## Igkv6-32 (Immunoglobulin kappa variable 6-32), Mus musculus

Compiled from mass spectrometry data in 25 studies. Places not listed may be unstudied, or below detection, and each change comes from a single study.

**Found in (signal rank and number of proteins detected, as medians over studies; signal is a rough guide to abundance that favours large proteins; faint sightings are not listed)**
• bloodstream-form parasites (Trypanosoma brucei brucei with Mus musculus)  #48 of 5300 (1 study)
• blood plasma  #160 of 440 (7 studies, 110 to 330)
• blood plasma (Mus musculus with Candida albicans)  #220 of 450 (1 study)
• cerebrospinal fluid  #1100 of 1900 (3 studies, 340 to 1300)
• blood basophils  #1800 of 3700 (1 study)
• synovial fluid  #1300 of 2000 (1 study)
• thoracic aorta  #2700 of 7900 (1 study)
• small intestine epithelium  #2600 of 4900 (1 study)
• splenic red pulp macrophages  #3200 of 6400 (1 study)
• heart  #3200 of 6000 (1 study)
• skeletal muscle  #2800 of 4600 (1 study)
• lung  #3500 of 6000 (2 studies, 2000 to 5000)
• kidney glomerulus  #4500 of 8800 (1 study)
• adipose tissue  #4000 of 6500 (1 study)
• glomerulus  #4200 of 6300 (1 study)
• liver sinusoidal endothelial cells  #4500 of 6500 (1 study)
• liver  #5300 of 7800 (3 studies, 2800 to 5400)

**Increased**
• blood plasma of C57BL/6 (Black) mice; 12 days after Trypanosoma brucei brucei infection vs before infection, in control Black mice: 50× (n=3)
• blood plasma of haptoglobin-knockout mice; 12 days after Trypanosoma brucei brucei infection vs before infection, in haptoglobin-knockout mice: 63× (n=3)
• kidney of adult mice; unilateral ureteral obstruction vs sham operation: quantified only in UUO (n=5)

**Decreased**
• blood plasma of C57BL/6 (Black) mice; 5 days after Trypanosoma brucei brucei infection vs before infection, in control Black mice: 5.7× (n=4)